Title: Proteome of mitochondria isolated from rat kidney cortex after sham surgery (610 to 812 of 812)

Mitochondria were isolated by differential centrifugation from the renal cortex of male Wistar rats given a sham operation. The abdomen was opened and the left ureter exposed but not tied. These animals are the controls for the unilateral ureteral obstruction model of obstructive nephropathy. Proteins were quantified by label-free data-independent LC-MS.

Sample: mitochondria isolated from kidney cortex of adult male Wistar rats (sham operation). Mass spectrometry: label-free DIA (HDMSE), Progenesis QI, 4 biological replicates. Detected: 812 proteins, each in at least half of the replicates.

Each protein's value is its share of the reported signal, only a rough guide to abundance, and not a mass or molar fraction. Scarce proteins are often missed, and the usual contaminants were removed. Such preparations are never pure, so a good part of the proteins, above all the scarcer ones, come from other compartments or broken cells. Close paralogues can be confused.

RAB11 family-interacting protein 4 (Rab11fip4): 22 ppm; Coiled-coil domain-containing 180 (Ccdc180): 22 ppm; Tubulin alpha-1B chain (Tuba1b/Tuba1a/Tuba1c/…): 22 ppm, seen in 3 of 4, known location: cytoplasm and cytoskeleton; RNA binding motif protein, X-linked-like-1 (Rbmxl1): 21 ppm, known location: nucleus; Acyl-CoA dehydrogenase family_ member 10 (Acad10): 21 ppm; Inorganic diphosphatase (Ppa2): 21 ppm; 2-hydroxyacylsphingosine 1-beta-galactosyltransferase (Ugt8): 21 ppm, seen in 2 of 4, known location: membrane and endoplasmic reticulum; Acyl-CoA synthetase family member 3 (Acsf3): 21 ppm; Erlin-2 (Erlin2): 21 ppm, seen in 3 of 4, known location: endoplasmic reticulum; Cytoskeleton-associated protein 5 (Ckap5): 21 ppm; Transmembrane protein 126A (Tmem126a): 21 ppm, known location: mitochondrion; Endoplasmic reticulum resident protein 29 (Erp29): 21 ppm, seen in 3 of 4, known location: endoplasmic reticulum and melanosome; Cytoplasmic dynein 2 heavy chain 1 (Dync2h1): 20 ppm, seen in 3 of 4, known location: cytoplasm and cytoskeleton; Ras-related protein Rab-7a (Rab7a): 20 ppm, known location: cytoplasmic vesicle and phagosome membrane; Synaptic vesicle membrane protein VAT-1 homolog (Vat1): 20 ppm, known location: cytoplasm and mitochondrion; Ubiquinone biosynthesis O-methyltransferase, mitochondrial (Coq3): 20 ppm, seen in 3 of 4, known location: mitochondrion; Heat shock 70 kDa protein 4L (Hspa4l): 20 ppm; Dolichyl-diphosphooligosaccharide--protein glycosyltransferase 48 kDa subunit (Ddost): 20 ppm, known location: endoplasmic reticulum; Rho GTPase-activating protein 19 (Arhgap19): 20 ppm, seen in 2 of 4; Adipocyte plasma membrane-associated protein (Apmap): 20 ppm, known location: membrane; Collagen alpha-1(XII) chain (Col12a1): 19 ppm; Keratin, type II cytoskeletal 7 (Krt7): 19 ppm; Regulator of microtubule dynamics protein 1 (Rmdn1): 19 ppm, known location: cytoplasm and cytoskeleton.
RNA-binding motif protein 6 (Rbm6): 19 ppm; Cathepsin S (Ctss): 18 ppm, known location: lysosome and secreted; Collagen type VI alpha 6 chain (Col6a6): 18 ppm; Heat shock protein HSP 90-beta (Hsp90ab1): 18 ppm, known location: cytoplasm and melanosome; Mitogen-activated protein kinase 15 (Mapk15): 18 ppm, known location: cytoplasm and cytoskeleton; Ubiquinone biosynthesis protein COQ9, mitochondrial (Coq9): 18 ppm, seen in 3 of 4, known location: mitochondrion; E3 ubiquitin-protein ligase (Smurf1): 18 ppm, seen in 3 of 4; Dedicator of cytokinesis protein 9 (Dock9): 17 ppm, seen in 3 of 4; Mitochondrial peptide methionine sulfoxide reductase (Msra): 17 ppm, seen in 3 of 4, known location: mitochondrion and cytoplasm; Metaxin 1 (Mtx1): 17 ppm, seen in 3 of 4; Myosin-8 (Myh8): 16 ppm, seen in 3 of 4; 2',3'-cyclic-nucleotide 3'-phosphodiesterase (Cnp): 16 ppm, known location: membrane and melanosome; Ras homolog family member G (Rhog): 16 ppm; Carboxypeptidase N catalytic chain (Cpn1): 16 ppm, seen in 3 of 4, known location: secreted and extracellular space; Metaxin 2 (Mtx2): 15 ppm; Leucine-rich repeat-containing protein 59 (Lrrc59): 15 ppm, seen in 3 of 4, known location: microsome membrane and endoplasmic reticulum; Coagulation factor VIII (F8): 15 ppm; NADH dehydrogenase [ubiquinone] iron-sulfur protein 6, mitochondrial (Ndufs6): 15 ppm, known location: mitochondrion; Atypical kinase COQ8A, mitochondrial (Coq8a): 14 ppm, seen in 3 of 4, known location: mitochondrion; EH domain-containing protein 3 (Ehd3): 14 ppm, known location: recycling endosome membrane and cell membrane; Laminin subunit alpha 3 (Lama3): 14 ppm; Vacuolar protein sorting 13 homolog C (Vps13c): 14 ppm; AGBL carboxypeptidase 2 (Agbl2): 14 ppm.
Coiled-coil domain-containing 73 (Ccdc73): 13 ppm; Malonyl-CoA decarboxylase, mitochondrial (Mlycd): 12 ppm, known location: cytoplasm and mitochondrion; DNA-dependent protein kinase catalytic subunit (Prkdc): 12 ppm, seen in 2 of 4; Neurofilament medium polypeptide (Nefm): 12 ppm, seen in 3 of 4, known location: cytoplasm and cytoskeleton; Rab GDP dissociation inhibitor beta (Gdi2): 12 ppm, seen in 3 of 4, known location: cytoplasm and membrane; Retinol-binding protein 4 (Rbp4): 12 ppm, seen in 3 of 4, known location: secreted; Ribonuclease inhibitor (Rnh1): 12 ppm, known location: cytoplasm and nucleus; Protein bassoon (Bsn): 12 ppm, seen in 2 of 4, known location: cytoplasm and presynaptic active zone; Ras-related protein Rab-1A (Rab1A/Rab4b/Rab26/…): 12 ppm, known location: Golgi and endoplasmic reticulum; Collagen_ type VI_ alpha 4 (Col6a4): 12 ppm, seen in 3 of 4; Calcium/calmodulin-dependent protein kinase kinase 2 (Camkk2): 12 ppm, known location: nucleus and cytoplasm; Serine-protein kinase ATM (Atm): 11 ppm, seen in 3 of 4; Arginase-2, mitochondrial (Arg2): 11 ppm, known location: mitochondrion; Amine oxidase [flavin-containing] B (Maob): 11 ppm, seen in 3 of 4, known location: mitochondrion; Alpha-enolase (Eno1): 11 ppm, known location: cytoplasm and cell membrane; Polycystin 2_ transient receptor potential cation channel (Pkd2): 11 ppm, seen in 3 of 4; MIA SH3 domain ER export factor 2 (Mia2): 11 ppm; Aspartate--tRNA ligase, cytoplasmic (Dars1): 11 ppm, seen in 3 of 4, known location: cytoplasm; Palmitoyl-protein thioesterase 1 (Ppt1): 11 ppm, known location: lysosome and secreted; EH domain-containing protein 2 (Ehd2): 11 ppm, known location: cell membrane and membrane; Vimentin (Vim): 10 ppm, seen in 2 of 4, known location: cytoplasm and cytoskeleton; RT1 class I histocompatibility antigen, AA alpha chain (RT1-Aw2): 10 ppm, seen in 3 of 4, known location: membrane; Mitochondrial import inner membrane translocase subunit TIM44 (Timm44): 10 ppm, seen in 3 of 4, known location: mitochondrion.
Voltage-dependent T-type calcium channel subunit alpha-1I (Cacna1i): 10 ppm, seen in 3 of 4, known location: membrane; Filamin A (Flna): 9.9 ppm; Dehydrogenase/reductase SDR family member 4 (Dhrs4): 9.6 ppm, seen in 2 of 4, known location: peroxisome; Zinc finger protein 157 (Zfp157): 9.6 ppm, seen in 2 of 4; Adrenodoxin, mitochondrial (Fdx1): 9.5 ppm, known location: mitochondrion; Peroxisomal trans-2-enoyl-CoA reductase (Pecr): 9.5 ppm, known location: peroxisome; Rho family-interacting cell polarization regulator 2 (Ripor2): 8.8 ppm, seen in 3 of 4, known location: cytoplasm and cytoskeleton; Single-stranded DNA-binding protein, mitochondrial (Ssbp1): 8.7 ppm, known location: mitochondrion; Medium-chain acyl-CoA ligase ACSF2, mitochondrial (Acsf2): 8.5 ppm, seen in 3 of 4, known location: mitochondrion; Protein kinase C and casein kinase substrate in neurons protein 1 (Pacsin1): 8.5 ppm, known location: cytoplasm and cell projection; Alpha-mannosidase 2 (Man2a1): 8.4 ppm, seen in 2 of 4, known location: Golgi; Serine/threonine-protein kinase tousled-like 1 (LOC103690017): 8.2 ppm, seen in 3 of 4; Cytosol aminopeptidase (Lap3): 8.2 ppm, seen in 3 of 4, known location: cytoplasm; Myoferlin (Myof): 8.2 ppm; Dipeptidyl peptidase 1 (Ctsc): 8.1 ppm, known location: lysosome; Rho guanine nucleotide exchange factor 38 (Arhgef38): 8.1 ppm; Elongation factor for RNA polymerase II (Ell): 8.1 ppm, seen in 3 of 4; Centrosomal protein 290 (Cep290): 8 ppm; Unconventional myosin-Ic (Myo1c): 7.9 ppm, seen in 3 of 4, known location: cytoplasm and nucleus; Lactadherin (Mfge8): 7.9 ppm, seen in 3 of 4, known location: membrane and secreted; Brefeldin A-inhibited guanine nucleotide-exchange protein 1 (Arfgef1): 7.6 ppm, seen in 3 of 4, known location: cytoplasm and perinuclear region; Inter-alpha trypsin inhibitor_ heavy chain 1 (Itih1): 7.5 ppm, seen in 3 of 4; Phosphatidylglycerophosphatase and protein-tyrosine phosphatase 1 (Ptpmt1): 7.4 ppm, seen in 3 of 4, known location: mitochondrion.
Radixin (Rdx): 7.4 ppm; Methylmalonyl-CoA isomerase (Mmut): 7.3 ppm; Filamin B (Flnb): 6.9 ppm, seen in 2 of 4; Mitochondrial adenyl nucleotide antiporter SLC25A24 (Slc25a24): 6.8 ppm, seen in 3 of 4; Recoverin (Rcvrn): 6.7 ppm, seen in 3 of 4; Thioredoxin reductase 2, mitochondrial (Txnrd2): 6.4 ppm, known location: mitochondrion; GRIP1-associated protein 1 (Gripap1): 6.2 ppm, seen in 3 of 4, known location: early endosome membrane and recycling endosome membrane; RCG55135_ isoform CRA_b (Tln1): 6.1 ppm; UDP-glucuronosyltransferase 1A7 (Ugt1a7): 6.1 ppm, seen in 2 of 4, known location: endoplasmic reticulum; Amine oxidase [flavin-containing] A (Maoa): 6.1 ppm, seen in 3 of 4, known location: mitochondrion; Guanine nucleotide-binding protein subunit alpha-13 (Gna13): 6.1 ppm, seen in 2 of 4, known location: membrane and melanosome; Clusterin (Clu): 6.1 ppm, seen in 3 of 4, known location: secreted and nucleus; Thioredoxin (Txn): 6 ppm, known location: nucleus and cytoplasm; Ig gamma-2B chain C region (Igh-1a): 5.9 ppm; Mitochondrial ribosomal protein L12 (Mrpl12): 5.5 ppm; Ceruloplasmin (Cp): 5.5 ppm, known location: secreted; Calcineurin B homologous protein 1 (Chp1): 5.4 ppm, seen in 3 of 4, known location: nucleus and cytoplasm; Abhydrolase domain-containing 11 (Abhd11): 5.4 ppm; Cytochrome b-245 beta chain (Cybb): 5.1 ppm; Sodium/potassium-transporting ATPase subunit alpha-4 (Atp1a4): 5 ppm, known location: cell membrane; Fibrinogen beta chain (Fgb): 5 ppm, known location: secreted; Tubby-like protein (Tulp2): 5 ppm, seen in 2 of 4; Xin actin-binding repeat-containing protein 2 (Xirp2): 4.9 ppm, seen in 3 of 4, known location: cell junction.
Myosin-10 (Myh10): 4.9 ppm, known location: cell projection and lamellipodium; RB1-inducible coiled-coil 1 (Rb1cc1): 4.8 ppm, seen in 3 of 4; Cholesterol side-chain cleavage enzyme, mitochondrial (Cyp11a1): 4.8 ppm, known location: mitochondrion; Tubulin beta-5 chain (Tubb5/Tubb2a/Tubb2b/…): 4.7 ppm, seen in 3 of 4, known location: cytoplasm and cytoskeleton; Uveal autoantigen with coiled-coil domains and ankyrin repeats (Uaca): 4.6 ppm, seen in 3 of 4; COX15 homolog_ cytochrome c oxidase assembly protein (Yeast)_ isoform CRA_a (Cox15): 4.6 ppm, seen in 3 of 4; Lamin-B1 (Lmnb1): 4.5 ppm, seen in 3 of 4, known location: nucleus; Sodium-dependent phosphate transport protein 2A (Slc34a1): 4.4 ppm, seen in 2 of 4, known location: apical cell membrane and cell membrane; Phosphodiesterase (Pde6a): 4.3 ppm; Caveolin-1 (Cav1/Cav3): 4.2 ppm, seen in 3 of 4, known location: Golgi and cell membrane; Actinin alpha 3 (Actn3): 4.2 ppm, seen in 2 of 4; Non-specific serine/threonine protein kinase (Mast3): 4.2 ppm, seen in 2 of 4; Ras-related protein Rap-1b (Rap1b/Rap1a/Rala): 4.1 ppm, known location: cell membrane and cytoplasm; Transitional endoplasmic reticulum ATPase (Vcp): 4.1 ppm, seen in 2 of 4, known location: cytoplasm and cytosol; NACHT, LRR and PYD domains-containing protein 1a allele 1 (Nlrp1a): 3.9 ppm, seen in 2 of 4, known location: cytoplasm and cytosol; Leukocyte immunoglobulin-like receptor subfamily B member 3A (Lilrb3a/Lilrb3l/Lilrb3b): 3.8 ppm, seen in 2 of 4, known location: cell membrane; 3-ketoacyl-CoA thiolase A, peroxisomal (Acaa1a/Acaa1b): 3.6 ppm, seen in 3 of 4, known location: peroxisome; Sodium channel protein type 10 subunit alpha (Scn10a): 3.6 ppm, seen in 2 of 4, known location: cell membrane; Band 3 anion transport protein (Slc4a1): 3.5 ppm, seen in 2 of 4, known location: cell membrane and basolateral cell membrane; Fibrinogen alpha chain (Fga): 3.3 ppm, seen in 3 of 4, known location: secreted; SPG11 vesicle-trafficking-associated_ spatacsin (Spg11): 3.2 ppm, seen in 3 of 4; Endonuclease G-like 1 (Predicted)_ isoform CRA_d (Exog): 3.2 ppm, seen in 2 of 4; Zinc finger homeobox 2 (Zfhx2): 3.2 ppm, seen in 2 of 4.
AMP deaminase 3 (Ampd3): 3.2 ppm, seen in 3 of 4; Kinesin family member 7 (Kif7): 3.1 ppm; Endoglin (Eng): 3 ppm, seen in 2 of 4; TATA-box-binding protein-associated factor 5-like (Taf5l): 2.8 ppm, seen in 2 of 4; Glial fibrillary acidic protein (Gfap): 2.8 ppm, seen in 3 of 4, known location: cytoplasm; Family with sequence similarity 171_ member B (Fam171b): 2.8 ppm, seen in 2 of 4; m-AAA protease-interacting protein 1, mitochondrial (Maip1): 2.7 ppm, seen in 3 of 4, known location: mitochondrion; Protein rogdi homolog (Rogdi): 2.7 ppm, known location: nucleus and presynapse; Glutathione S-transferase kappa 1 (Gstk1): 2.7 ppm, seen in 2 of 4, known location: mitochondrion; Complement C3 (C3): 2.5 ppm, seen in 3 of 4, known location: secreted and cell surface; Nuclear autoantigenic sperm protein (Nasp): 2.5 ppm, seen in 2 of 4, known location: cytoplasm and nucleus; Flotillin-2 (Flot2): 2.5 ppm, seen in 2 of 4, known location: membrane and endosome; Janus kinase and microtubule-interacting protein 2 (Jakmip2): 2.4 ppm, seen in 2 of 4; Cingulin-like 1 (Cgnl1): 2.4 ppm, seen in 3 of 4; Centrosomal protein 135 (Cep135): 2.4 ppm, seen in 2 of 4; Integrin beta (Itgb2): 2.4 ppm; Brain acid soluble protein 1 (Basp1): 2.4 ppm, seen in 3 of 4, known location: cell membrane and cell projection; Phosphatidylinositol-3-phosphatase SAC1 (Sacm1l): 2.4 ppm, seen in 2 of 4, known location: endoplasmic reticulum and Golgi; Pitrilysin metalloproteinase 1 (Pitrm1): 2.4 ppm, seen in 2 of 4; Saccharopine dehydrogenase-like oxidoreductase (Sccpdh): 2.2 ppm, seen in 2 of 4; Ninein (Nin): 2.2 ppm, seen in 3 of 4; AP-1 complex subunit beta-1 (Ap1b1/Ap2b1): 2 ppm, seen in 2 of 4, known location: Golgi and cytoplasmic vesicle; Zinc finger_ SWIM domain containing 4 (Predicted) (Zswim4): 2 ppm, seen in 2 of 4.
Apolipoprotein B receptor (Apobr): 2 ppm, seen in 2 of 4; Mitochondrial import inner membrane translocase subunit Tim21 (Timm21): 1.9 ppm, seen in 2 of 4, known location: mitochondrion; Profilin-1 (Pfn1): 1.8 ppm, seen in 3 of 4, known location: cytoplasm and cytoskeleton; Alpha-galactosidase (Gla): 1.8 ppm, seen in 3 of 4; Apolipoprotein E (Apoe): 1.7 ppm, seen in 3 of 4, known location: secreted and extracellular space; Polyamine-modulated factor 1-binding protein 1 (Pmfbp1): 1.7 ppm, seen in 2 of 4, known location: cell projection and cilium; Ig kappa chain C region, A allele (P01836): 1.7 ppm; Similar to YEATS domain containing 2 (Predicted) (Yeats2): 1.7 ppm, seen in 2 of 4; Heat shock 70 kDa protein 4 (Hspa4): 1.6 ppm, seen in 2 of 4, known location: cytoplasm; FYVE and coiled-coil domain autophagy adaptor 1 (Fyco1): 1.6 ppm, seen in 3 of 4; Ig gamma-2A chain C region (Igg-2a): 1.6 ppm; SEC24 homolog D_ COPII coat complex component (Sec24d): 1.6 ppm, seen in 2 of 4; TIAM Rac1-associated GEF 2 (Tiam2): 1.5 ppm, seen in 2 of 4; Malic enzyme (Me2): 1.5 ppm, seen in 2 of 4; Mediator complex subunit 12L (Med12l): 1.5 ppm, seen in 2 of 4; Lipoxygenase homology PLAT domains 1 (Loxhd1): 1.3 ppm, seen in 3 of 4; Cell division cycle-associated 5 (Cdca5): 1.3 ppm, seen in 2 of 4; Protein phosphatase 6_ regulatory subunit 3 (Ppp6r3): 1.3 ppm; Carboxylesterase 1E (Ces1e): 1.3 ppm, seen in 2 of 4, known location: endoplasmic reticulum and microsome membrane; RAB5C_ member RAS oncogene family (Rab5c): 1.3 ppm; PTPRF-interacting protein alpha 1 (Ppfia1): 1.3 ppm, seen in 2 of 4; Protoporphyrinogen oxidase (Ppox): 1.1 ppm, seen in 2 of 4; Cathepsin Z (Ctsz): 1.1 ppm, seen in 3 of 4, known location: secreted.
Aminomethyltransferase (Amt): 1.1 ppm, seen in 3 of 4; Guanine nucleotide-binding protein G(i) subunit alpha-3 (Gnai3): 1.1 ppm, seen in 2 of 4, known location: cytoplasm and cell membrane; Collagen type XVIII alpha 1 chain (Col18a1): 1 ppm, seen in 2 of 4; Kynurenine--oxoglutarate transaminase 1 (Kyat1): 1 ppm, seen in 2 of 4, known location: cytoplasm and cytosol; Collagen type XX alpha 1 chain (Col20a1): 0.95 ppm, seen in 3 of 4; [Pyruvate dehydrogenase (acetyl-transferring)] kinase isozyme 2, mitochondrial (Pdk2): 0.94 ppm, seen in 2 of 4, known location: mitochondrion; Canopy 2 homolog (Zebrafish) (Cnpy2): 0.82 ppm, seen in 2 of 4; Programmed cell death 6-interacting protein (Pdcd6ip): 0.81 ppm, seen in 2 of 4, known location: cytoplasm and cytosol; Ubiquitin-specific peptidase 35 (Usp35): 0.52 ppm, seen in 2 of 4; Ankyrin-3 (Ank3): 0.51 ppm, seen in 2 of 4, known location: cytoplasm and cytoskeleton; CAS1 domain-containing 1 (Casd1): 0.25 ppm, seen in 2 of 4; Sodium-driven chloride bicarbonate exchanger (Slc4a10): 0.24 ppm, seen in 2 of 4, known location: basolateral cell membrane and apical cell membrane; Aryl hydrocarbon receptor nuclear translocator 2 (Arnt2): 0.2 ppm, seen in 2 of 4, known location: nucleus; Dysferlin (Dysf): 0.14 ppm, seen in 2 of 4; Cilia and flagella-associated protein 58-like 1 (Cfap58): 0.1 ppm, seen in 2 of 4; Translocon-associated protein subunit alpha (Ssr1): 0.1 ppm, seen in 2 of 4, known location: endoplasmic reticulum; 14-3-3 protein theta (Ywhaq): 0.053 ppm, seen in 2 of 4, known location: cytoplasm; Lysosome membrane protein 2 (Scarb2): 0.024 ppm, seen in 2 of 4, known location: lysosome; Tyrosine-protein phosphatase non-receptor type 23 (Ptpn23): 0.019 ppm, known location: nucleus and cytoplasm.